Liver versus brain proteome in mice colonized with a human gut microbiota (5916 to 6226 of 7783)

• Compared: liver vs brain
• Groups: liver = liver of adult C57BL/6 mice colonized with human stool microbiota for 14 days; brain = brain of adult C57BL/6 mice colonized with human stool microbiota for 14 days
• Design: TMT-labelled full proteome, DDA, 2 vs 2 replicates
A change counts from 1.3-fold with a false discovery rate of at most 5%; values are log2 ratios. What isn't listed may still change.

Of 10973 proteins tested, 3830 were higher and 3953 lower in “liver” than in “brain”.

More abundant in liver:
• Q3TEI4, Uncharacterized protein C15orf39 homolog  +0.6
• Snrpe, Small nuclear ribonucleoprotein E  +0.6
• Swap70, Switch-associated protein 70  +0.6
• Eif4e3, Eukaryotic translation initiation factor 4E type 3  +0.6
• Ogfod2, 2-oxoglutarate and iron-dependent oxygenase domain-containing protein 2  +0.6
• Ttc13, Tetratricopeptide repeat domain 13  +0.6
• Osmr, Oncostatin-M-specific receptor subunit beta  +0.6
• rp9, Retinitis pigmentosa 9 protein homolog  +0.6
• Mfap2, Microfibrillar-associated protein 2  +0.6
• Mtif3, Translation initiation factor IF-3, mitochondrial  +0.6
• Capn6, Calpain-6  +0.6
• Cwf19l2, CWF19-like protein 2  +0.6
• Psmb7, Proteasome subunit beta type-7  +0.6
• Psmc3, 26S proteasome regulatory subunit 6A  +0.6
• Msn, Moesin  +0.6
• Lingo3, Leucine-rich repeat and immunoglobulin-like domain-containing nogo receptor-interacting protein 3  +0.6
• Psma2, Proteasome subunit alpha type-2  +0.6
• S100a10, Protein S100-A10  +0.6
• Psma3, Proteasome subunit alpha type-3  +0.6
• Kctd20, BTB/POZ domain-containing protein KCTD20  +0.6
• Ahctf1, Protein ELYS  +0.6
• Nav2, Neuron navigator 2  +0.6
• Bnip3, BCL2/adenovirus E1B 19 kDa protein-interacting protein 3  +0.6
• Tsr3, 18S rRNA aminocarboxypropyltransferase  +0.6
• Psmd8, 26S proteasome non-ATPase regulatory subunit 8  +0.6
• Exosc10, Exosome complex component 10  +0.6
• Kdr, Vascular endothelial growth factor receptor 2  +0.6
• Uqcc3, Ubiquinol-cytochrome-c reductase complex assembly factor 3  +0.6
• Ushbp1, Harmonin-binding protein USHBP1  +0.6
• Kdm1b, Lysine-specific histone demethylase 1B  +0.6
• Sipa1, Signal-induced proliferation-associated protein 1  +0.6
• Tor2a, Torsin-2A  +0.6
• Ube2g2, Ubiquitin-conjugating enzyme E2 G2  +0.6
• Cgnl1, Cingulin-like protein 1  +0.6
• Psmb4, Proteasome subunit beta type-4  +0.6
• Ren1, Renin-1  +0.6
• Nudt14, Uridine diphosphate glucose pyrophosphatase NUDT14  +0.6
• Bpnt1, 3'(2'),5'-bisphosphate nucleotidase 1  +0.6
• Znf593, Zinc finger protein 593  +0.6
• Pfn1, Profilin-1  +0.6
• Eif3c, Eukaryotic translation initiation factor 3 subunit C  +0.6
• Atl2, Atlastin-2  +0.6
• Pcmtd2, Protein-L-isoaspartate O-methyltransferase domain-containing protein 2  +0.6
• Narf, Nuclear prelamin A recognition factor  +0.6
• Rnf10, E3 ubiquitin-protein ligase RNF10  +0.6
• Eng, Endoglin  +0.6
• Mrps25, Small ribosomal subunit protein mS25  +0.6
• Fdx2, Ferredoxin-2, mitochondrial  +0.6
• Myo15a, Unconventional myosin-XV  +0.6
• Plin3, Perilipin-3  +0.6
• Fcer1g, High affinity immunoglobulin epsilon receptor subunit gamma  +0.6
• Amn, Protein amnionless  +0.6
• Npr1, Atrial natriuretic peptide receptor 1  +0.6
• Klhdc4, Kelch domain-containing protein 4  +0.6
• Gbp2, Guanylate-binding protein 2  +0.6
• Atic, Bifunctional purine biosynthesis protein ATIC  +0.6
• Ints7, Integrator complex subunit 7  +0.6
• Sirt7, NAD-dependent protein deacetylase sirtuin-7  +0.6
• Ivns1abp, Influenza virus NS1A-binding protein homolog  +0.6
• Polg2, DNA polymerase subunit gamma-2  +0.6
• Dph1, 2-(3-amino-3-carboxypropyl)histidine synthase subunit 1  +0.6
• Mrpl15, Large ribosomal subunit protein uL15m  +0.6
• Ddx3y, ATP-dependent RNA helicase DDX3Y  +0.6
• Clock, Circadian locomoter output cycles protein kaput  +0.6
• Gosr2, Golgi SNAP receptor complex member 2  +0.6
• Pdss2, All trans-polyprenyl-diphosphate synthase PDSS2  +0.6
• Mfn1, Mitofusin-1  +0.6
• Ikzf1, DNA-binding protein Ikaros  +0.6
• Castor1, Cytosolic arginine sensor for mTORC1 subunit 1  +0.6
• Srd5a3, Polyprenal reductase  +0.6
• Il16, Pro-interleukin-16  +0.6
• Lbr, Delta(14)-sterol reductase LBR  +0.6
• Tmem129, E3 ubiquitin-protein ligase TM129  +0.6
• Dnajc4, DnaJ homolog subfamily C member 4  +0.6
• COA4, Cytochrome c oxidase assembly factor 4 homolog, mitochondrial  +0.6
• Anks3, Ankyrin repeat and SAM domain-containing protein 3  +0.6
• Slc39a7, Zinc transporter SLC39A7  +0.6
• Ctsd, Cathepsin D  +0.6
• Psmd4, 26S proteasome non-ATPase regulatory subunit 4  +0.6
• Ccdc137, Coiled-coil domain-containing protein 137  +0.6
• Serhl, Serine hydrolase-like protein  +0.6
• Gatm, Glycine amidinotransferase, mitochondrial  +0.6
• Ndor1, NADPH-dependent diflavin oxidoreductase 1  +0.6
• Ca5b, Carbonic anhydrase 5B, mitochondrial  +0.6
• Cxadr, Coxsackievirus and adenovirus receptor homolog  +0.6
• Arhgef26, Rho guanine nucleotide exchange factor (GEF) 26  +0.6
• Wdr36, WD repeat domain 36  +0.6
• Clk4, Dual specificity protein kinase CLK4  +0.6
• Lage3, EKC/KEOPS complex subunit Lage3  +0.6
• Pnpt1, Polyribonucleotide nucleotidyltransferase 1, mitochondrial  +0.6
• Mcm2, DNA replication licensing factor MCM2  +0.6
• Ndufaf4, NADH dehydrogenase [ubiquinone] 1 alpha subcomplex assembly factor 4  +0.6
• Btbd7, BTB/POZ domain-containing protein 7  +0.6
• Atxn7l3b, Ataxin-7-like protein 3B  +0.6
• H2-L, H-2 class I histocompatibility antigen, L-D alpha chain  +0.6
• Dhx8, ATP-dependent RNA helicase DHX8  +0.6
• Mpc2, Mitochondrial pyruvate carrier 2  +0.6
• Casp1, Caspase-1  +0.6
• Herpud2, Homocysteine-responsive endoplasmic reticulum-resident ubiquitin-like domain member 2 protein  +0.6
• Ddx47, Probable ATP-dependent RNA helicase DDX47  +0.6
• Wasf2, Actin-binding protein WASF2  +0.6
• Itfg2, KICSTOR complex protein ITFG2  +0.6
• Npas1, Neuronal PAS domain-containing protein 1  +0.6
• F830016B08Rik, Interferon-gamma-inducible GTPase Ifgga4 protein  +0.6
• Csgalnact2, Chondroitin sulfate N-acetylgalactosaminyltransferase 2  +0.6
• Slc39a9, Zinc transporter ZIP9  +0.6
• Zscan21, Zinc finger and SCAN domain-containing protein 21  +0.6
• Cdcp1, CUB domain-containing protein 1  +0.6
• Exosc1, Exosome complex component CSL4  +0.6
• Mtrf1l, Peptide chain release factor 1-like, mitochondrial  +0.6
• Vps4b, Vacuolar protein sorting-associated protein 4B  +0.6
• Esco1, N-acetyltransferase ESCO1  +0.6
• Pelo, Protein pelota homolog  +0.6
• Smpdl3a, Cyclic GMP-AMP phosphodiesterase SMPDL3A  +0.6
• Pitrm1, Presequence protease, mitochondrial  +0.6
• Cyp26b1, Cytochrome P450 26B1  +0.6
• Adck2, Uncharacterized aarF domain-containing protein kinase 2  +0.6
• Syvn1, E3 ubiquitin-protein ligase synoviolin  +0.6
• Alox5ap, Arachidonate 5-lipoxygenase-activating protein  +0.6
• Cacul1, CDK2-associated and cullin domain-containing protein 1  +0.6
• Fam98c, Family with sequence similarity 98, member C  +0.6
• Sppl2a, Signal peptide peptidase-like 2A  +0.6
• Fkbp9, Peptidyl-prolyl cis-trans isomerase FKBP9  +0.6
• Stx18, Syntaxin-18  +0.6
• Timmdc1, Complex I assembly factor TIMMDC1, mitochondrial  +0.6
• Fkbp4, Peptidyl-prolyl cis-trans isomerase FKBP4  +0.6
• Btbd1, BTB/POZ domain-containing protein 1  +0.6
• Adam17, Disintegrin and metalloproteinase domain-containing protein 17  +0.6
• Exoc3l2, Exocyst complex component 3-like 2  +0.6
• Tmem41b, Transmembrane protein 41B  +0.6
• Ergic2, Endoplasmic reticulum-Golgi intermediate compartment protein 2  +0.6
• Znf787, Zinc finger protein 787  +0.6
• Coq3, Ubiquinone biosynthesis O-methyltransferase, mitochondrial  +0.6
• Aoah, Acyloxyacyl hydrolase  +0.6
• Tbrg4, FAST kinase domain-containing protein 4  +0.6
• Vps25, Vacuolar protein-sorting-associated protein 25  +0.6
• Trim12c, Tripartite motif-containing 12C  +0.6
• Lrrcc1, Leucine-rich repeat and coiled-coil domain-containing protein 1  +0.6
• Abraxas2, BRISC complex subunit Abraxas 2  +0.6
• Mphosph8, M-phase phosphoprotein 8  +0.6
• Riok2, Serine/threonine-protein kinase RIO2  +0.6
• Taf5, Transcription initiation factor TFIID subunit 5  +0.6
• Armc5, Armadillo repeat-containing protein 5  +0.6
• Txndc12, Thioredoxin domain-containing protein 12  +0.6
• Ube2j2, Ubiquitin-conjugating enzyme E2 J2  +0.6
• Slc51b, Organic solute transporter subunit beta  +0.6
• Slc4a9, Anion exchange protein 4  +0.6
• Mtif2, Translation initiation factor IF-2, mitochondrial  +0.6
• Adamts1, A disintegrin and metalloproteinase with thrombospondin motifs 1  +0.6
• Mtdh, Protein LYRIC  +0.6
• Spint1, Kunitz-type protease inhibitor 1  +0.6
• Abcg1, ATP-binding cassette sub-family G member 1  +0.6
• Zfpm1, Zinc finger protein ZFPM1  +0.6
• Kctd15, BTB/POZ domain-containing protein KCTD15  +0.6
• Aarsd1, Alanyl-tRNA editing protein Aarsd1  +0.6
• Jmjd7, Bifunctional peptidase and (3S)-lysyl hydroxylase Jmjd7  +0.6

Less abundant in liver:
• Glra2, Glycine receptor subunit alpha-2  -0.7
• Vgf, Neurosecretory protein VGF  -0.7
• Nphp4, Nephrocystin-4  -0.7
• Rabgef1, Rab5 GDP/GTP exchange factor  -0.7
• Auh, Methylglutaconyl-CoA hydratase, mitochondrial  -0.7
• Sh2b1, SH2B adapter protein 1  -0.7
• Sash1, SAM and SH3 domain-containing protein 1  -0.7
• Fmr1, Fragile X messenger ribonucleoprotein 1  -0.7
• Cul5, Cullin-5  -0.7
• Adarb1, Double-stranded RNA-specific editase 1  -0.7
• Bcl2l1, Bcl-2-like protein 1  -0.7
• Lrig1, Leucine-rich repeats and immunoglobulin-like domains protein 1  -0.7
• Arhgef17, Rho guanine nucleotide exchange factor 17  -0.7
• Tmem94, Transmembrane protein 94  -0.7
• Ppp1r17, Protein phosphatase 1 regulatory subunit 17  -0.7
• Ptpn23, Tyrosine-protein phosphatase non-receptor type 23  -0.7
• Vcpkmt, Protein N-lysine methyltransferase METTL21D  -0.7
• Adcy4, Adenylate cyclase type 4  -0.7
• Ncoa5, Nuclear receptor coactivator 5  -0.7
• Agrn, Agrin  -0.7
• Cntnap5b, Contactin-associated protein like 5-2  -0.7
• Phkg1, Phosphorylase b kinase gamma catalytic chain, skeletal muscle/heart isoform  -0.7
• Foxg1, Forkhead box protein G1  -0.7
• Atp23, Mitochondrial inner membrane protease ATP23 homolog  -0.7
• Reln, Reelin  -0.7
• Q9CWU4, UPF0690 protein C1orf52 homolog  -0.7
• Cpd, Carboxypeptidase D  -0.7
• St6galnac4, Alpha-N-acetyl-neuraminyl-2,3-beta-galactosyl-1,3-N-acetyl-galactosaminide alpha-2,6-sialyltransferase  -0.7
• Cgref1, Cell growth regulator with EF hand domain protein 1  -0.7
• Phf20, PHD finger protein 20  -0.7
• Zc3h6, Zinc finger CCCH domain-containing protein 6  -0.7
• Ppig, Peptidyl-prolyl cis-trans isomerase G  -0.7
• Pde4a, 3',5'-cyclic-AMP phosphodiesterase 4A  -0.7
• Lmnb1, Lamin-B1  -0.7
• Ric8a, Chaperone Ric-8A  -0.7
• Ipo5, Importin-5  -0.7
• Smcr8, Guanine nucleotide exchange protein SMCR8  -0.7
• Mb21d2, Nucleotidyltransferase MB21D2  -0.7
• Prkar2a, cAMP-dependent protein kinase type II-alpha regulatory subunit  -0.7
• Rras2, Ras-related protein R-Ras2  -0.7
• Cdkn2d, Cyclin-dependent kinase 4 inhibitor D  -0.7
• Acsl3, Fatty acid CoA ligase Acsl3  -0.7
• Slc38a2, Sodium-coupled neutral amino acid symporter 2  -0.7
• Sgsm3, Small G protein signaling modulator 3  -0.7
• C1qa, Complement C1q subcomponent subunit A  -0.7
• Tnpo2, Transportin-2  -0.7
• Bri3bp, BRI3-binding protein  -0.7
• Arel1, Apoptosis-resistant E3 ubiquitin protein ligase 1  -0.7
• Dnajc9, DnaJ homolog subfamily C member 9  -0.7
• Rap1b, Ras-related protein Rap-1b  -0.7
• Kbtbd2, Kelch repeat and BTB domain-containing protein 2  -0.7
• Tamm41, Phosphatidate cytidylyltransferase, mitochondrial  -0.7
• Usp7, Ubiquitin carboxyl-terminal hydrolase 7  -0.7
• Exoc1, Exocyst complex component 1  -0.7
• H1-3, Histone H1.3  -0.7
• Vps37d, Vacuolar protein sorting-associated protein 37D  -0.7
• Pdzd8, PDZ domain-containing protein 8  -0.7
• Ilf3, Interleukin enhancer-binding factor 3  -0.7
• Scn9a, Sodium channel protein type 9 subunit alpha  -0.7
• Pcdh11x, Protocadherin 11 X-linked  -0.7
• Sepsecs, O-phosphoseryl-tRNA(Sec) selenium transferase  -0.7
• Ppp1ca, Serine/threonine-protein phosphatase PP1-alpha catalytic subunit  -0.7
• Sgce, Epsilon-sarcoglycan  -0.7
• Wwp2, NEDD4-like E3 ubiquitin-protein ligase WWP2  -0.7
• Nos1ap, Carboxyl-terminal PDZ ligand of neuronal nitric oxide synthase protein  -0.7
• Magee2, MAGE family member E2  -0.7
• Stk17b, Serine/threonine-protein kinase 17B  -0.7
• Wdfy3, WD repeat and FYVE domain-containing protein 3  -0.7
• Nprl3, GATOR1 complex protein NPRL3  -0.7
• Ankrd13a, Ankyrin repeat domain-containing protein 13A  -0.7
• Pals2, Protein PALS2  -0.7
• Pcyt1b, Choline-phosphate cytidylyltransferase B  -0.7
• Daam1, Disheveled-associated activator of morphogenesis 1  -0.7
• Ralgapb, Ral GTPase-activating protein subunit beta  -0.7
• Ski, Ski oncogene  -0.7
• Ino80b, INO80 complex subunit B  -0.7
• Folh1, Glutamate carboxypeptidase 2  -0.7
• Entpd6, Ectonucleoside triphosphate diphosphohydrolase 6  -0.7
• Paox, Peroxisomal N(1)-acetyl-spermine/spermidine oxidase  -0.7
• Aspa, Aspartoacylase  -0.7
• Snx32, Sorting nexin-32  -0.7
• Ranbp9, Ran-binding protein 9  -0.7
• Cox7a2, Cytochrome c oxidase subunit 7A2, mitochondrial  -0.7
• Rab1a, Ras-related protein Rab-1A  -0.7
• Tmem63a, Mechanosensitive cation channel TMEM63A  -0.7
• Arsg, Arylsulfatase G  -0.7
• Tulp3, Tubby-related protein 3  -0.7
• Rgmb, Repulsive guidance molecule B  -0.7
• Polr2l, DNA-directed RNA polymerases I, II, and III subunit RPABC5  -0.7
• Mab21l1, Putative nucleotidyltransferase MAB21L1  -0.7
• Mfap3l, Microfibrillar-associated protein 3-like  -0.7
• Elp6, Elongator complex protein 6  -0.7
• Dmxl1, DmX-like protein 1  -0.7
• Hint3, Adenosine 5'-monophosphoramidase HINT3  -0.7
• Dstyk, Dual serine/threonine and tyrosine protein kinase  -0.7
• Mgrn1, E3 ubiquitin-protein ligase MGRN1  -0.7
• Rpp25, Ribonuclease P protein subunit p25  -0.7
• Cfap20, Cilia- and flagella-associated protein 20  -0.7
• Patz1, POZ (BTB) and AT hook-containing zinc finger 1  -0.7
• Rtkn, Rhotekin  -0.7
• Atp4a, Potassium-transporting ATPase alpha chain 1  -0.7
• Rpgrip1l, Protein fantom  -0.7
• Rhbdf1, Inactive rhomboid protein 1  -0.7
• Chic2, Cysteine-rich hydrophobic domain-containing protein 2  -0.7
• Kcnh3, Voltage-gated inwardly rectifying potassium channel KCNH3  -0.7
• Ap1b1, AP-1 complex subunit beta-1  -0.7
• Rbm3, RNA-binding protein 3  -0.7
• Ankh, Mineralization regulator ANKH  -0.7
• Ppp1r12c, Protein phosphatase 1 regulatory subunit 12C  -0.7
• Pin1rt1, Peptidyl-prolyl cis-trans isomerase  -0.7
• Ccdc74a, Coiled-coil domain-containing 74A  -0.7
• Ube2ql1, Ubiquitin-conjugating enzyme E2Q-like protein 1  -0.7
• Elp4, Elongator complex protein 4  -0.7
• Atp6v1g1, V-type proton ATPase subunit G 1  -0.7
• Myt1l, Myelin transcription factor 1-like protein  -0.7
• Tasp1, Threonine aspartase 1  -0.7
• Mdp1, Magnesium-dependent phosphatase 1  -0.7
• Mpi, Mannose-6-phosphate isomerase  -0.7
• Rap1a, Ras-related protein Rap-1A  -0.7
• Gnl3l, Guanine nucleotide-binding protein-like 3-like protein  -0.7
• Large1, Xylosyl- and glucuronyltransferase LARGE1  -0.7
• Map4k2, Mitogen-activated protein kinase kinase kinase kinase 2  -0.7
• Tiprl, TIP41-like protein  -0.7
• Lrfn5, Leucine-rich repeat and fibronectin type-III domain-containing protein 5  -0.7
• Ktn1, Kinectin  -0.7
• Hdac8, Histone deacetylase 8  -0.7
• Bag5, BAG family molecular chaperone regulator 5  -0.7
• Zrsr2-ps1, U2 small nuclear ribonucleoprotein auxiliary factor 35 kDa subunit-related protein 2-like  -0.7
• Ercc4, DNA repair endonuclease XPF  -0.7
• Lpcat2, Lysophosphatidylcholine acyltransferase 2  -0.7
• Dnajb14, DnaJ homolog subfamily B member 14  -0.7
• Ssx2ip, Afadin- and alpha-actinin-binding protein  -0.7
• Tmem59l, Transmembrane protein 59-like  -0.7
• Anapc5, Anaphase-promoting complex subunit 5  -0.7
• Nt5c, 5'(3')-deoxyribonucleotidase, cytosolic type  -0.7
• Pdxk, Pyridoxal kinase  -0.7
• Gigyf1, GRB10-interacting GYF protein 1  -0.7
• Usp35, Ubiquitin-specific peptidase 35  -0.7
• Cacng4, Voltage-dependent calcium channel gamma-4 subunit  -0.7
• Pcdhgb6, Protocadherin gamma B6  -0.7
• Stk25, Serine/threonine-protein kinase 25  -0.7
• Itga6, Integrin alpha-6  -0.7
• Xkr7, XK-related protein 7  -0.7
• Bmpr2, Bone morphogenetic protein receptor type-2  -0.7
• Mecom, Histone-lysine N-methyltransferase MECOM  -0.7
• Rab37, Ras-related protein Rab-37  -0.7
• Mob3a, MOB kinase activator 3A  -0.7
• Lamtor3, Ragulator complex protein LAMTOR3  -0.7
• Josd1, Josephin-1  -0.7
• Gfra1, GDNF family receptor alpha-1  -0.7
• Prkar1a, cAMP-dependent protein kinase type I-alpha regulatory subunit  -0.7
• Ferry3, FERRY endosomal RAB5 effector complex subunit 3  -0.7
• Abcb1a, ATP-dependent translocase ABCB1  -0.7
• Hnrnpul2, Heterogeneous nuclear ribonucleoprotein U-like protein 2  -0.7
• Wasl, Actin nucleation-promoting factor WASL  -0.7